**Elp6, Elongator complex protein 6, Rattus norvegicus**

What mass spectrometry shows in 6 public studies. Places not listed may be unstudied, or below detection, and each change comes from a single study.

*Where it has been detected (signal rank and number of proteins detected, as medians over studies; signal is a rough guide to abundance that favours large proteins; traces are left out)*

frontal cortex | rank 2600 of 6700 (1 study)
lateral septum | rank 2100 of 3800 (1 study)
neurointermediate lobe of pituitary | rank 3400 of 7800 (1 study)
INS-1E cells | rank 5600 of 10000 (1 study)

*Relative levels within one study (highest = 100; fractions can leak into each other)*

fractions of INS-1E cells: cytoplasm 100, whole 31, membranes 8, nucleus 5

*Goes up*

ATG5 knockout vs wild type [rat PC12 cells (total cell lysate)]: 3.7× (n=3)

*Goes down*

7-day myotubes vs undifferentiated myoblasts [membrane-enriched fraction of rat L6 myoblast cell line differentiated into myotubes]: 1.4× (n=3)

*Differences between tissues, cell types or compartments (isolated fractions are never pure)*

cytoplasm vs total lysate [Rattus norvegicus INS-1E cells]: 2.2× higher (n=3)
membrane fraction vs total lysate [Rattus norvegicus INS-1E cells]: 4.4× lower (n=3)